Title: Proteins co-immunoprecipitated with SCAI (N-terminal antibody) from Xenopus laevis egg extract (rows 1–143 of 287)

SCAI was immunoprecipitated from Xenopus laevis egg extract with an antibody against its N-terminal region, and the captured proteins were compared with those from a control IgG. The extract was treated with benzonase to remove nucleic acids, and the beads were washed under high-salt conditions. SCAI has been proposed to act in DNA interstrand crosslink repair downstream of FANCI-FANCD2 ubiquitylation.

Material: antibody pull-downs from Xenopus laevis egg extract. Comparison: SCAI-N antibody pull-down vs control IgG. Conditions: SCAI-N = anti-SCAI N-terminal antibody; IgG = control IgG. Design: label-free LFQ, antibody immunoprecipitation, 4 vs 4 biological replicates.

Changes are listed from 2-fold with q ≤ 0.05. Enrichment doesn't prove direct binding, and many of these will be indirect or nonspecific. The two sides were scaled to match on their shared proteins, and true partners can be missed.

Of 675 proteins compared, 287 were enriched.

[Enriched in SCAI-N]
Uncharacterized protein (ddx41) [A0A1L8GXY5]: 1400-fold, 4/4 agree; DNA polymerase zeta (rev3l) [D0VEW8]: 240-fold, 4/4 agree; Protein Spindly-B (spdl1-b) [Q6NRW2]: 120-fold, 4/4 agree; Histone-lysine N-methyltransferase (XELAEV_18030660mg) [A0A1L8FV93]: 120-fold, 4/4 agree; YLP motif-containing protein 1 (ylpm1) [A0A1L8F978]: 110-fold, 4/4 agree; LOC100049142 protein (LOC100049142) [A0A1L8HW32]: 110-fold, 4/4 agree; LOC100036804 protein (taf5) [B1WBA4]: 91-fold, 4/4 agree; Uncharacterized protein (XELAEV_18019322mg) [A0A1L8H3N2]: 74-fold, 4/4 agree; Uncharacterized protein (XELAEV_18023518mg) [A0A1L8GNC8]: 72-fold, 4/4 agree; Uncharacterized protein (XELAEV_18015150mg) [A0A1L8H7L5]: 67-fold, 4/4 agree; Uncharacterized protein (XELAEV_18039612mg) [A0A1L8F9Q1]: 64-fold, 4/4 agree; LOC432232 protein (LOC432232) [Q6IP11]: 56-fold, 4/4 agree; Uncharacterized protein (XELAEV_18038407mg) [A0A1L8F6C4]: 52-fold, 4/4 agree; Uncharacterized protein (XELAEV_18026803mg) [A0A1L8G7W3]: 48-fold, 4/4 agree; pre-mRNA 3' end processing protein WDR33 (wdr33) [A0A1L8GAN7]: 46-fold, 4/4 agree; Tacc3 protein (tacc3) [A0JMR5]: 46-fold, 4/4 agree; LOC100037075 protein (taf4) [A2BD93]: 45-fold, 4/4 agree; Nipped-B protein (nipbl) [Q1XG42]: 44-fold, 4/4 agree; Transcription initiation factor TFIID subunit (taf1) [A0A1L8F6Z1]: 43-fold, 4/4 agree; Uncharacterized protein (XELAEV_18047431mg) [A0A1L8EQ58]: 42-fold, 4/4 agree; Elongation factor 1-beta (eef1b) [P30151]: 39-fold, 4/4 agree; Transcription initiation factor TFIID subunit 6 (taf6) [Q91857]: 39-fold, 4/4 agree; Uncharacterized protein (XELAEV_18029372mg) [A0A1L8G343]: 36-fold, 4/4 agree; Symplekin (sympk) [Q7ZYV9]: 36-fold, 4/4 agree; Chromosome-associated kinesin KIF4 (kif4) [Q91784]: 34-fold, 4/4 agree; E3 ubiquitin-protein ligase UBR5 (ubr5) [A0A1L8FTP4]: 33-fold, 4/4 agree; E3 ubiquitin-protein ligase rfwd3.S (rfwd3.S) [A0A974CYQ5]: 32-fold, 4/4 agree; Paired amphipathic helix protein Sin3a (sin3a) [A0A1L8GTA5]: 27-fold, 4/4 agree.
RecQ-like DNA helicase BLM (XELAEV_18018489mg) [A0A1L8H1D5]: 25-fold, 4/4 agree; Wee1-like protein kinase 2-C (wee2-c) [Q6DFE0]: 25-fold, 4/4 agree; Uncharacterized protein (XELAEV_18043677mg) [A0A1L8ETC7]: 25-fold, 4/4 agree; Uncharacterized protein (XELAEV_18038662mg) [A0A1L8F714]: 24-fold, 4/4 agree; Fanconi anemia group B protein (XELAEV_18011610mg) [A0A1L8HCW5]: 24-fold, 4/4 agree; DNA repair protein REV1 (rev1) [A0A1L8H8Q0]: 22-fold, 4/4 agree; Uncharacterized protein LOC108712538 (XELAEV_18019765mg) [A0A1L8GQI9]: 21-fold, 4/4 agree; U2 snRNP-associated SURP motif-containing protein (XELAEV_18027730mg) [A0A1L8GAH0]: 21-fold, 4/4 agree; Protein ELYS (ahctf1) [Q5U249]: 20-fold, 4/4 agree; Uncharacterized protein (XELAEV_18030905mg) [A0A1L8FVW5]: 20-fold, 4/4 agree; Uncharacterized protein (XELAEV_18033875mg) [A0A1L8FTJ4]: 20-fold, 4/4 agree; DNA-directed RNA polymerase subunit (polr2a) [A0A1L8H4P4]: 20-fold, 4/4 agree; High mobility group protein 20A (hmg20a) [Q6AZF8]: 19-fold, 4/4 agree; MGC68765 protein (smtn) [Q6P7F7]: 18-fold, 4/4 agree; Mediator of RNA polymerase II transcription subunit 24 (med24) [Q6PI53]: 18-fold, 4/4 agree; Histone-lysine N-methyltransferase (setdb1) [A0A1L8F4F5]: 17-fold, 4/4 agree; Breast cancer type 2 susceptibility protein (BRCA2) [A0A1Z1VQU7]: 16-fold, 4/4 agree; DNA polymerase delta p66 subunit (pold3) [Q76LD3]: 16-fold, 4/4 agree; Zinc finger protein ubi-d4 B (req-b) [Q9W636]: 15-fold, 4/4 agree; Uty-prov protein (kdm6a) [Q6AZS3]: 15-fold, 4/4 agree; Probable global transcription activator SNF2L2 isoform X3 (smarca2) [A0A1L8HY81]: 15-fold, 4/4 agree; Smarcd1 protein (Smarcd1) [A1A5J8]: 15-fold, 4/4 agree; LOC100158394 protein (LOC100158394) [Q08AX4]: 14-fold, 4/4 agree; E(Y)1 protein (taf9b) [Q05AU0]: 14-fold, 4/4 agree; MGC84102 protein (MGC84102) [Q3KQE6]: 14-fold, 4/4 agree; Histone-binding protein RBBP7 (rbbp7) [Q8AVH1]: 14-fold, 4/4 agree; Kinesin-like protein (kif18b) [A0A1L8FNL3]: 13-fold, 4/4 agree; PHD finger protein 10 (phf10) [Q63ZP1]: 13-fold, 4/4 agree.
Cleavage and polyadenylation specificity factor subunit 2 (cpsf2) [Q9W799]: 13-fold, 4/4 agree; Chromodomain-helicase-DNA-binding protein 8 (chd8) [A0A1L8I025]: 13-fold, 4/4 agree; Mediator of RNA polymerase II transcription subunit 6 (med6) [A0A1L8FAJ9]: 13-fold, 4/4 agree; LOC495149 protein (LOC495149) [Q5XGT0]: 13-fold, 4/4 agree; MGC78979 protein (taf7) [Q6DEC0]: 12-fold, 4/4 agree; MGC86299 protein (smarcd2) [Q66IP7]: 12-fold, 4/4 agree; Uncharacterized protein (atf7ip) [A0A1L8GNC0]: 12-fold, 4/4 agree; E3 ubiquitin-protein ligase Hakai (cbll1) [Q4V7X9]: 12-fold, 4/4 agree; Uncharacterized protein (sf3b3) [A0A1L8GLL3]: 11-fold, 4/4 agree; Uncharacterized protein (XELAEV_18015706mg) [A0A1L8H976]: 11-fold, 4/4 agree; Integrator complex subunit 5 (ints5) [A0A1L8GJU2]: 11-fold, 4/4 agree; Pre-mRNA-processing factor 39 (prpf39.1) [A0A1L8F097]: 11-fold, 4/4 agree; Uncharacterized protein (med14) [A0A1L8HF55]: 11-fold, 4/4 agree; Protein virilizer homolog isoform X1 (virma) [A0A1L8FZI9]: 11-fold, 4/4 agree; AT-rich interactive domain-containing protein 2 isoform X2 (LOC431977) [A0A1L8GYP5]: 9.9-fold, 4/4 agree.

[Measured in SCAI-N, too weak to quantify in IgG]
Trinucleotide repeat-containing gene 6B protein isoform X4 (tnrc6b) [A0A1L8GH02]: 4/4 replicates; Uracil-DNA glycosylase (UNG) [A0A1L8I080]: 4/4 replicates; Uncharacterized protein (XELAEV_18038452mg) [A0A1L8F6F8]: 4/4 replicates; Zinc finger and BTB domain-containing protein 21 (XELAEV_18014361mg) [A0A1L8H5E3]: 4/4 replicates; Splicing factor 3B subunit 1 (sf3b1) [O57683]: 4/4 replicates; Zinc finger and BTB domain-containing protein 21 isoform X1 (XELAEV_18011391mg) [A0A1L8HCB8]: 4/4 replicates; LOC100036902 protein (LOC100036902) [A1L2N5]: 4/4 replicates; ECT2 protein (ECT2) [Q6GN25]: 4/4 replicates; Mitotic spindle assembly checkpoint protein MAD2B (mad2l2) [Q8QFR4]: 4/4 replicates; LOC431876 protein (LOC431876) [A0A1L8FKB5]: 4/4 replicates; Uncharacterized protein LOC108708239 (XELAEV_18012521mg) [A0A1L8HFH1]: 4/4 replicates; Histone-lysine N-methyltransferase SETD1B (setd1b) [Q66J90]: 4/4 replicates; Uncharacterized protein (ercc6l) [A0A1L8F6K3]: 4/4 replicates; Uncharacterized protein LOC414454 isoform X3 (MGC83104) [A0A1L8ETE2]: 4/4 replicates; SKA complex subunit 3 (ska3) [B1H1S4]: 4/4 replicates; Centromere protein S (cenps) [Q6NRI8]: 4/4 replicates; Uncharacterized protein (XELAEV_18046454mg) [A0A1L8EM83]: 4/4 replicates; Inositol hexakisphosphate and diphosphoinositol-pentakisphosphate kinase 2 (ppip5k2) [Q5XHF8]: 4/4 replicates.
Transcription termination factor 1 isoform X1 (XELAEV_18041608mg) [A0A1L8F1B6]: 4/4 replicates; Uncharacterized protein (rad54l2) [A0A1L8GPA6]: 4/4 replicates; Protein CMSS1 (cmss1) [Q68EV5]: 4/4 replicates; Uncharacterized protein (ints14) [A0A1L8GSI6]: 4/4 replicates; Uncharacterized protein (ints10) [A0A1L8HWD7]: 4/4 replicates; Uncharacterized protein (XELAEV_18039848mg) [A0A1L8FAF7]: 4/4 replicates; DNA mismatch repair protein MutL-homolog 1 (mlh1) [A0AUU1]: 4/4 replicates; E3 ubiquitin-protein ligase FANCL (fancl) [Q4VT49]: 4/4 replicates; Protein PRRC2B isoform X6 (XELAEV_18041620mg) [A0A1L8F1E9]: 4/4 replicates; Transcription initiation factor TFIID subunit 3 (LOC446224) [A0A1L8GTS7]: 4/4 replicates; Tudor domain-containing 6-like (tdrd6) [Q90WE3]: 4/4 replicates; Uncharacterized protein (ska2) [A0A1L8HG38]: 4/4 replicates; non-specific serine/threonine protein kinase (XELAEV_18012944mg) [A0A1L8HGQ6]: 4/4 replicates; Uncharacterized protein (XELAEV_18008445mg) [A0A1L8I2R5]: 4/4 replicates; LOC495401 protein (rpa3) [Q5U510]: 4/4 replicates; Uncharacterized protein (srgap2) [A0A1L8H762]: 4/4 replicates; Fanconi anemia complementation group G variant 2 (FANCG) [A6YGN3]: 4/4 replicates; Uncharacterized protein (XELAEV_18029045mg) [A0A1L8G276]: 4/4 replicates.
Uncharacterized protein (XELAEV_18032563mg) [A0A1L8G0H8]: 4/4 replicates; DNA-dependent metalloprotease SPRTN (sprtn) [A0A1L8G2K9]: 4/4 replicates; Vigilin (XELAEV_18029889mg) [A0A1L8G4G8]: 4/4 replicates; Uncharacterized protein LOC108719523 isoform X2 (XELAEV_18030456mg) [A0A1L8FUM5]: 4/4 replicates; Ankyrin repeat domain-containing protein 11 (ankrd11) [A0A1L8GEN1]: 4/4 replicates; Uncharacterized protein (cdk12) [A0A1L8ERZ2]: 4/4 replicates; FA complementation group C L homeolog isoform X1 (fancc) [A0A1L8HYI1]: 4/4 replicates; Uncharacterized protein (XELAEV_18002431mg) [A0A1L8EKE4]: 4/4 replicates; Sister chromatid cohesion protein DCC1 (dscc1) [Q6GMB0]: 4/4 replicates; LisH domain and HEAT repeat-containing protein KIAA1468 (kiaa1468) [A0A1L8FSA7]: 4/4 replicates; Acidic leucine-rich nuclear phosphoprotein 32 family member B (anp32b) [Q8AVC1]: 4/4 replicates; Uncharacterized protein (XELAEV_18009057mg) [A0A1L8HLC5]: 4/4 replicates; Zinc finger protein 574 (znf526) [A0A1L8FN07]: 4/4 replicates; Probable histone deacetylase 1-A (hdac1-a) [Q91695]: 4/4 replicates; Msx2-interacting protein (XELAEV_18036386mg) [A0A1L8FP98]: 4/4 replicates; Death domain-associated protein 6 (daxx) [Q2KHQ3]: 4/4 replicates; BRD4-interacting chromatin-remodeling complex-associated protein isoform X3 (bicra) [A0A1L8F905]: 4/4 replicates; Uncharacterized protein XB22065629.L (XELAEV_18030514mg) [A0A1L8FUT5]: 4/4 replicates.
RNA methyltransferase (XELAEV_18019573mg) [A0A1L8H4E2]: 4/4 replicates; RING finger protein 214 isoform X1 (rnf214) [A0A1L8FLP8]: 4/4 replicates; M18BP1 isoform 1 (mis18bp1b) [G3CQZ6]: 4/4 replicates; U2 snRNP-associated SURP motif-containing protein (u2surp) [A0A1L8G4G9]: 4/4 replicates; Uncharacterized protein (XELAEV_18043711mg) [A0A1L8ETH8]: 4/4 replicates; G patch domain-containing protein 8 (gpatch8) [A0A1L8EL31]: 4/4 replicates; Uncharacterized protein (XELAEV_18043290mg) [A0A1L8ES90]: 4/4 replicates; p47 (Q5XH49): 4/4 replicates; Serine/threonine-protein phosphatase PP1-gamma catalytic subunit B (ppp1cc-b/ppp1cc-a) [Q7SZ10]: 4/4 replicates; Mediator of RNA polymerase II transcription subunit 1 (med1) [Q6INP8]: 4/4 replicates; Transcription factor 20 isoform X2 (tcf20) [A0A1L8GGN6]: 4/4 replicates; MGC83056 protein (MGC83056) [Q6AZP0]: 4/4 replicates; LOC445830 protein (LOC445830) [Q6DFC7]: 4/4 replicates; MGC69165 protein (XELAEV_18045461mg) [Q7T0M0]: 4/4 replicates; GATA zinc finger domain containing 2A L homeolog (gatad2a) [Q9PUM7]: 4/4 replicates; Uncharacterized protein (gapvd1) [A0A1L8F6E5]: 4/4 replicates; BRCA1-A complex subunit RAP80 (XELAEV_18017316mg) [A0A1L8GY09]: 4/4 replicates; Serine/threonine-protein phosphatase 4 regulatory subunit 3-B (ppp4r3b-b) [Q801Q7]: 4/4 replicates.

SCAI was detected only with the specific antibody, and the catalytic subunit of DNA polymerase zeta (REV3L) and its partner MAD2L2 (REV7) are strongly enriched alongside it. Several TFIID subunits (TAF1, TAF4, TAF5, TAF6) are also enriched. Partners that appear with only one of the two SCAI antibodies may reflect antibody cross-reactivity rather than genuine association.